Cricetulus griseus Bdh1, D-beta-hydroxybutyrate dehydrogenase, mitochondrial

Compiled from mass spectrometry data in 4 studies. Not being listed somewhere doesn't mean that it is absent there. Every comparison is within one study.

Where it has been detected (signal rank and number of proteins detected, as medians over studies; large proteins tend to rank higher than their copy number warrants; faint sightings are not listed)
V79 cells — no. 700 of 2200 (1 study)
CHO-K1GS cells — no. 1000 of 4700 (1 study)
CHO-K1 cells — no. 1900 of 4400 (3 studies, 1500 to 2100)